== PC 20:1_20:3 ==

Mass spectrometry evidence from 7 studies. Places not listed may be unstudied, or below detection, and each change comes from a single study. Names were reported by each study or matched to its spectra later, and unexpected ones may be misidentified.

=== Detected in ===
- liver (Mus musculus) [2 studies]
- 1771 cells (Canis lupus familiaris) [1 study]
- 17CM98 cells (Canis lupus familiaris) [1 study]
- Abram cells (Canis lupus familiaris) [1 study]
- Angus cells (Canis lupus familiaris) [1 study]
- Bliley cells (Canis lupus familiaris) [1 study]
- C2 cells (Canis lupus familiaris) [1 study]
- CML10C2 cells (Canis lupus familiaris) [1 study]
- CML6M cells (Canis lupus familiaris) [1 study]
- CMT12 cells (Canis lupus familiaris) [1 study]
- CMT27 cells (Canis lupus familiaris) [1 study]
- CTAC cells (Canis lupus familiaris) [1 study]
- Cindy-HSA cells (Canis lupus familiaris) [1 study]
- D17 cells (Canis lupus familiaris) [1 study]
- DH82 cells (Canis lupus familiaris) [1 study]
- Den-HSA cells (Canis lupus familiaris) [1 study]
- Gracie cells (Canis lupus familiaris) [1 study]
- HMPOS cells (Canis lupus familiaris) [1 study]
- Jones cells (Canis lupus familiaris) [1 study]
- McKinley cells (Canis lupus familiaris) [1 study]
- Moresco cells (Canis lupus familiaris) [1 study]
- Nike cells (Canis lupus familiaris) [1 study]
- OS24 cells (Canis lupus familiaris) [1 study]
- OSA8 cells (Canis lupus familiaris) [1 study]
- PARKS cells (Canis lupus familiaris) [1 study]
- SB cells (Canis lupus familiaris) [1 study]
- STSA-1 cells (Canis lupus familiaris) [1 study]
- Tyler1 cells (Canis lupus familiaris) [1 study]
- Tyler2 cells (Canis lupus familiaris) [1 study]
- Yamane cells (Canis lupus familiaris) [1 study]
- A549 cells (Homo sapiens) [1 study]
- A549 cells (Homo sapiens with Rickettsia parkeri) [1 study]
- MIA PaCa-2 cells (Homo sapiens) [1 study]
- RCC4 cells (Homo sapiens) [1 study]
- adrenal gland (Mus musculus) [1 study]
- CD8+ T cells (Mus musculus) [1 study]

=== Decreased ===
- Fads2 knockout vs wild type [liver of 8-10 week old male C57BL/6J mice]: 3x (n=3)